# VPS28, vacuolar protein sorting 28 homolog (S. cerevisiae), Equus caballus

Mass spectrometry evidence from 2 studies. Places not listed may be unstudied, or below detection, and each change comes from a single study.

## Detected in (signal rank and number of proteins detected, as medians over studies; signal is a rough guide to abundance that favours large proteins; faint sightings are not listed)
• myofibroblasts | no. 1700 of 3200 (1 study)
• right atrium | no. 2100 of 4800 (1 study)
• left ventricle | no. 2200 of 4500 (1 study)
• left atrium | no. 2400 of 4500 (1 study)
• right ventricle | no. 2600 of 4600 (1 study)